Candida albicans CYB2 – L-lactate dehydrogenase (cytochrome)

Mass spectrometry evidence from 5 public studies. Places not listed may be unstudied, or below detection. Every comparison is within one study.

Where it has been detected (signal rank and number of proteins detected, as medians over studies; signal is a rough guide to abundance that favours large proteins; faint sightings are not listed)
* cultured cells: #1400 of 3600 (3 studies, 880 to 2900)
* bone marrow-derived macrophages (Mus musculus with Candida albicans): #6100 of 9300 (1 study)

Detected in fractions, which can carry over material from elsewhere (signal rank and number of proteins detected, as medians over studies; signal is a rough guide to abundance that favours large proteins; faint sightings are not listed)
* cultured cells, mitochondria: #380 of 2000 (1 study)